## Abcc4 (ATP-binding cassette sub-family C member 4) in Mus musculus [E9Q236]

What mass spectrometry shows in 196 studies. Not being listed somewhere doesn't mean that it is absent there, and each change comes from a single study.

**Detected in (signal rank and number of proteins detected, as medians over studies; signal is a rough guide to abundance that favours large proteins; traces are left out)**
- reprogrammed hepatocytes | #200 of 3800 (1 study)
- forebrain | #440 of 7600 (1 study)
- cerebral microvessels | #270 of 2300 (1 study)
- brain endothelial cells | #510 of 3100 (7 studies, 370 to 1100)
- podocytes | #830 of 7400 (1 study)
- KPK cells | #690 of 3700 (1 study)
- fetal liver HSPCs | #710 of 3800 (1 study)
- hepatoma cells | #1200 of 8600 (1 study)
- mIMCD-3 cells | #1000 of 4700 (1 study)
- MH22a cells | #1500 of 6300 (1 study)
- LLC cells | #1500 of 5500 (1 study)
- liver sinusoidal endothelial cells | #1700 of 6500 (1 study)
- skin fibroblasts | #1600 of 5400 (1 study)
- bone marrow inflammatory monocytes | #1800 of 6700 (1 study)
- cardiomyocytes | #1700 of 5800 (2 studies, 1500 to 1900)
- microglia | #2000 of 7400 (3 studies, 1800 to 4600)
- E0771 cells | #1800 of 6000 (1 study)
- cortical astrocytes | #1900 of 6500 (1 study)
- lymph node T cells | #2000 of 7000 (1 study)
- gastruloids | #1700 of 5000 (1 study)
- skin | #1200 of 2600 (1 study)
- kidney | #1900 of 5800 (11 studies, middle half 1700 to 2500)
- Hepa 1-6 cells | #2200 of 7800 (1 study)
- Th17 cells | #2000 of 6000 (1 study)
- synovial fluid cells | #1400 of 3100 (1 study)
- brown adipose tissue | #2100 of 6300 (2 studies, 940 to 3200)
- reticulocytes | #1400 of 2700 (1 study)
- ML-1 cells | #2200 of 7000 (1 study)
- glomerular endothelial cells | #1700 of 4000 (1 study)
- pancreatic cancer cells | #2500 of 7100 (1 study)
- spinal cord stem cell cultures | #2100 of 4900 (1 study)
- AML12 cells | #1900 of 4100 (3 studies, 460 to 2000)
- back skin dermis | #1300 of 1900 (1 study)
- spinal cord macrophages | #2700 of 8400 (1 study)
- embryonic stem cells | #2300 of 5200 (15 studies, middle half 1800 to 3000)
- heart left ventricle | #2300 of 5100 (2 studies, 1900 to 2700)
- N9 microglia | #2600 of 6300 (1 study)
- Hoxb8 progenitor cells | #2200 of 4800 (1 study)
- B cells | #2800 of 7500 (1 study)
- pancreatic islets | #2800 of 7000 (2 studies, 2200 to 3400)
- lung tumor | #2500 of 5500 (1 study)
- ovary | #2700 of 5900 (1 study)
- kidney glomerulus | #3400 of 8800 (1 study)
- lung neutrophils | #2200 of 3800 (1 study)
- astrocytes | #3000 of 6800 (2 studies, 2700 to 3200)
- KP-1 cells | #2200 of 3600 (1 study)
- B16-F10 cells | #3100 of 7400 (1 study)
- circle of Willis | #2300 of 4000 (1 study)
- CGR8 cells | #2900 of 6000 (1 study)
- kidney tubules | #2900 of 6100 (2 studies, 2700 to 3200)
- hematopoietic progenitor cells | #3100 of 6600 (1 study)
- liver | #3300 of 7300 (7 studies, 2200 to 5200)
- muscle | #2300 of 3500 (2 studies, 2200 to 2400)
- cerebral cortex | #3600 of 8600 (1 study)
- heart | #2800 of 5100 (8 studies, middle half 2600 to 3000)
- pluripotent stem cells | #3400 of 7000 (1 study)
- glomerulus | #2700 of 4200 (1 study)
- spinal cord | #3400 of 6900 (1 study)
- striatum | #3700 of 7700 (2 studies, 2800 to 4500)
- fibroblasts | #3800 of 7900 (1 study)
- small cell lung cancer cells | #3200 of 5700 (1 study)
- B16 cells | #3200 of 5600 (1 study)
- Hoxb8-derived neutrophils | #2700 of 3900 (1 study)
- right atrium | #3300 of 5500 (2 studies, 3000 to 3500)
- lung fibroblasts | #3700 of 7100 (1 study)
- IMG microglial cells | #3900 of 7700 (2 studies, 3400 to 4400)
- primary myoblasts | #2900 of 4100 (1 study)
- skeletal muscle | #3600 of 6600 (2 studies, 3000 to 4300)
- right ventricle | #3100 of 4900 (2 studies, 2900 to 3400)
- dorsal root ganglion | #3900 of 7600 (2 studies, 2800 to 5000)
- quadriceps muscle | #3100 of 4700 (2 studies, 2600 to 3500)
- left ventricle | #3200 of 4900 (3 studies, 2800 to 3800)
- embryonic fibroblasts | #3800 of 6900 (7 studies, 2600 to 6100)
- cortex | #3700 of 6700 (1 study)
- thoracic aorta | #4100 of 7900 (1 study)
- thymus | #4100 of 8000 (1 study)
- spinal cord neural stem cells | #3400 of 5400 (1 study)
- brain | #3700 of 6100 (9 studies, middle half 3000 to 4500)
- bone marrow-derived macrophages | #4200 of 7800 (3 studies, 2700 to 4300)
- pancreatic epithelial cells | #3500 of 5400 (1 study)
- lung adenocarcinoma cells | #3600 of 5500 (1 study)
- thalamus | #4600 of 8800 (1 study)
- embryo | #3700 of 5700 (1 study)
- C2C12 cells | #3800 of 6100 (2 studies, 3000 to 4600)
- NIH-3T3 cells | #4100 of 6800 (1 study)
- subcutaneous adipose tissue | #4700 of 8700 (1 study)
- Th2 cells | #4300 of 7200 (2 studies, 4100 to 4500)
- colon | #4800 of 8800 (3 studies, 4400 to 5400)
- lung | #4800 of 8500 (4 studies, 3300 to 5800)
- preosteoclasts | #3900 of 5600 (1 study)
- blood myeloid cells | #4000 of 6000 (1 study)
- visceral adipose tissue | #4900 of 8700 (1 study)
- hippocampus | #4400 of 7100 (4 studies, 3800 to 4900)
- spleen | #4900 of 8500 (4 studies, 4300 to 5700)
- CD8+ T cells | #4400 of 6800 (3 studies, 1900 to 4500)
- intestinal epithelial cells | #4600 of 7300 (1 study)
- stomach | #4600 of 7400 (2 studies, 4000 to 5100)
- hippocampal neurons | #4800 of 8000 (1 study)
- cytotoxic T cells | #4400 of 6600 (1 study)
- splenic red pulp macrophages | #4400 of 6400 (1 study)
- bone marrow | #4900 of 7600 (2 studies, 4200 to 5600)
- peritoneal macrophages | #4600 of 6800 (1 study)
- gonadal white adipocytes | #5000 of 7600 (1 study)
- blood progenitor cells | #5200 of 8300 (1 study)
- intestine | #5300 of 8000 (1 study)
- large intestine | #5000 of 7300 (1 study)
- hepatocytes | #5200 of 7700 (2 studies, 5000 to 5400)
- glomeruli | #6000 of 9700 (1 study)
- BV-2 cells | #5500 of 8100 (1 study)

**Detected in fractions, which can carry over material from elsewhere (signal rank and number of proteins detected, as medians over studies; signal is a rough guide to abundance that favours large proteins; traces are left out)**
- M1 myeloid leukemia cells, cell surface | #54 of 800 (1 study)
- E0771 LM2 cells, plasma membrane | #320 of 3300 (1 study)
- kidney, integral membranes | #240 of 1700 (1 study)
- urinary bladder, integral membranes | #290 of 1800 (1 study)
- B16-F1 cells, extracellular vesicles | #410 of 1500 (1 study)
- brain microvessels, microvascular fragments | #1100 of 9100 (1 study)
- MH-S cells, extracellular vesicles | #840 of 4300 (1 study)
- T-cell blasts, exosomes | #740 of 3100 (1 study)
- mesothelial cells, membranes | #1300 of 6000 (1 study)
- small intestinal epithelial cells, membranes | #1500 of 6400 (1 study)
- bone marrow, membranes | #2000 of 8500 (1 study)

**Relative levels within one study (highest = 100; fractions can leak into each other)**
- kidney 100, liver 35, brain 34
- kidney 100, brain 55, liver 38
- septum 100, olfactory bulb 67, cerebellum 67, tectum 56, down to frontal cortex 40
- fractions of 4T1 cells: large extracellular vesicles 100, blebbisomes 88, 2800 g pellet 76, motile vesicles 44, down to small extracellular vesicles 35

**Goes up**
- primary B cells from mouse lymph nodes; activated vs naive: 18x (n=3)
- B cells purified from lymph nodes of adult C57BL/6 mice; anti-CD40 (40 h) vs naive: 2.9x (n=3)
- B cells purified from lymph nodes of adult C57BL/6 mice; anti-CD40 + IL-4 (40 h) vs naive: 1.6x (n=3)
- B cells purified from lymph nodes of adult C57BL/6 mice; anti-IgM (40 h) vs naive: 4.8x (n=3)
- B cells purified from lymph nodes of adult C57BL/6 mice; anti-IgM + anti-CD40 (40 h) vs naive: 3.6x (n=3); this study has 2 more such comparisons
- brain of C57BL/6J mice; 4 weeks vs 1 week of age: 1.7x (n=9)
- brown adipose tissue of adult mice; germline Ucp1 knockout vs wild type: 1.6x (n=8)
- interscapular brown adipose tissue of mice; high-fat diet vs normal chow diet: 1.3x (n=4)
- EpCAM+ colonic epithelial cells sorted from distal colon of C57BL/6 mice; wild-type C. rodentium-attached cells (6 dpi) vs uninfected: 1.4x (n=3)
- EpCAM+ colonic epithelial cells sorted from distal colon of C57BL/6 mice; CRM12 C. rodentium-attached cells (6 dpi) vs uninfected: 1.4x (n=3)
- mouse embryonic fibroblasts and early iPSC colonies during reprogramming with Yamanaka factors; day 3 vs day 0 of reprogramming, CYLD-deficient: 1.7x (n=3)
- medium conditioned for 24 h by gonadal white adipose tissue adipocytes from high-fat-diet-fed mice; medium from Atg7 knockout adipocytes vs medium from wild type adipocytes, both on high-fat diet: 1.8x (n=4)
- immortalized mouse macrophages with CRISPR MARCKS knockout; LPS (24 h) vs untreated, in MARCKS knockout cells: 2x (n=3)
- kidney of C57BL/6J mice; 4 weeks vs 1 week of age: 3x (n=10)
- kidney of adult mice; high-fat diet vs standard diet, in wild-type mice: 2.2x (n=4)
- liver of mice; liver-specific Lonp1 knockout vs wild type: 4.7x (n=3)
- cytoplasmic fraction of livers from 3-month-old C57BL/6 mice; hepatocyte-specific Atg7 knockout vs control: 19x
- cytoplasmic fraction of livers from 3-month-old C57BL/6 mice; hepatocyte Atg7 knockout with p62 S351A vs control: 8.2x
- liver of mice; high-fat diet vs normal chow diet: 1.8x (n=8)
- cultured primary mouse mast cells; IL-4 vs untreated: 1.6x (n=4)
- cultured primary mouse mast cells; IgE and IL-4 vs untreated: 1.5x (n=4)
- cultured primary mouse mast cells; IL-4 and IL-33 vs untreated: 2.2x (n=4)
- cultured primary mouse mast cells; IgE, IL-4 and IL-33 vs untreated: 1.9x (n=4)
- mouse MH22a hepatoma cells; tirapazamine-resistant subline (kept in 5 µM tirapazamine) vs parental line: 1.4x (n=3)
- pancreatic islets of female mice; beta-cell Vps41 knockout vs floxed control: 1.9x (n=3)
- cultured NG2-positive pericytes from mouse skin; siRNA knockdown vs negative control siRNA: 1.8x (n=3)

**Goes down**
- brown adipose tissue of mice; Emc3 knockout vs floxed control: 2.7x (n=3)
- cultured mouse cells with wild-type ZNG1; Beng50 vs untreated, wild-type cells: 1.6x (n=4)
- mouse E14Tg2a embryonic stem cells; serum/LIF steady state vs 2iL ground state: 1.6x (n=3)
- epiblast-like cells differentiated for 48 h from mouse J1 embryonic stem cells vs naive mouse J1 embryonic stem cells cultured in 2i/LIF; epiblast-like cells (48 h differentiation) vs naive embryonic stem cells, both wild type: 1.6x (n=3)
- mouse embryonic stem cell-derived gastruloids; 96 h vs 0 h: 2.3x (n=3)
- mouse embryonic stem cell-derived gastruloids; 120 h vs 0 h: 3.7x (n=3)
- cytoplasmic fraction of livers from 3-month-old C57BL/6 mice; p62 T352A knock-in vs p62 wild type, both with hepatocyte Atg7 knockout: 13x
- liver of mice; treadmill exercise training vs sedentary, both on a high-fat diet: 2.5x (n=8)

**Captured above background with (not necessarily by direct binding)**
- acyl-biotin exchange pull-downs from immortalized mouse bone marrow-derived macrophages; hydroxylamine-treated vs no-hydroxylamine control, untreated cells: quantified only in untreated HA+ (n=3)

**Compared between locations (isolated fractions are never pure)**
- extracellular vesicles from mouse 4T1 breast cancer cells; MoVes vs large EVs: 2.6x lower (n=3)
- Mus musculus; brain capillary fraction vs whole brain lysate: 10x higher (n=4)
- Mus musculus; isolated brain endothelial cells vs full brain tissue: 230x higher (n=4)
- FACS-sorted cells from mouse embryonic stem cell-derived gastruloids; BFP-positive vs reporter-negative cells: 7.1x higher (n=3)
- Mus musculus; kidney vs brain: 2.9x higher (n=2)
- Mus musculus; kidney vs brain: 1.8x higher (n=2)
- Mus musculus nuclear extract; kidney vs liver, ZT4: 2.1x higher (n=3)
- Mus musculus nuclear extract; kidney vs liver, ZT10: 3.3x higher (n=3)
- Mus musculus; liver vs brain: 1.5x lower (n=2)
- Mus musculus; mesangial cells vs endothelial cells: quantified only in endothelial (n=5)
- Mus musculus; podocytes vs endothelial cells: 8.7x lower (n=5)
- Mus musculus T-cell blasts; TIS vs parental cell lysate: 24x higher (n=3)
- Mus musculus T-cell blasts; exosomes vs parental cell lysate: 81x higher (n=3)
- Mus musculus T-cell blasts; TIS vs parental cell lysate: 26x higher (n=3)
- Mus musculus T-cell blasts; exosomes vs parental cell lysate: 24x higher (n=3)

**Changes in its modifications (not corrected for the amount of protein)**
- S661 phosphorylation (E9Q236): mouse embryonic stem cells (E14TG2a) differentiated towards epiblast-like cells; 72 h of epiblast-like cell induction vs untreated: quantified only in 0 min (n=4)
- T642 phosphorylation (E9Q236): 3T3-L1 adipocytes differentiated in culture from fibroblasts; insulin stimulation vs no insulin, both untreated: 2x lower (n=4)
- T642 phosphorylation (E9Q236): mouse 3T3-L1 adipocytes differentiated in culture; LY2090314 (100 nM, 20 min) vs DMSO: quantified only in DMSO control (n=4)
- T642 phosphorylation (E9Q236): mouse embryonic stem cells (E14TG2a) differentiated towards epiblast-like cells; 6 h of epiblast-like cell induction vs untreated: 9x higher (n=4)
- T642 phosphorylation (E9Q236): mouse embryonic stem cells (E14TG2a) differentiated towards epiblast-like cells; 24 h of epiblast-like cell induction vs untreated: 8x higher (n=4)
- T642 phosphorylation (E9Q236): mouse embryonic stem cells (E14TG2a) differentiated towards epiblast-like cells; 72 h of epiblast-like cell induction vs untreated: 6.8x higher (n=4)
- T646 phosphorylation (E9Q236): 3T3-L1 adipocytes differentiated in culture from fibroblasts; insulin stimulation vs no insulin, both untreated: 1.7x lower (n=4)
- T646 phosphorylation (E9Q236): mouse 3T3-L1 adipocytes differentiated in culture; TNF vs untreated, both unstimulated: 2.1x lower (n=4)
- T646 phosphorylation (E9Q236): mouse Ba/F3 pro-B cells expressing JAK2; ruxolitinib and EPO vs EPO alone, wild-type JAK2: 2x higher (n=4)
- T648 phosphorylation (E9Q236): mouse 3T3-L1 adipocytes differentiated in culture; insulin (100 nM, 10 min) vs no insulin, in MPQ-treated cells: 2.2x lower (n=4)
- T648 phosphorylation (E9Q236): mouse 3T3-L1 adipocytes differentiated in culture; dexamethasone vs untreated, both insulin-stimulated: 1.7x higher (n=4)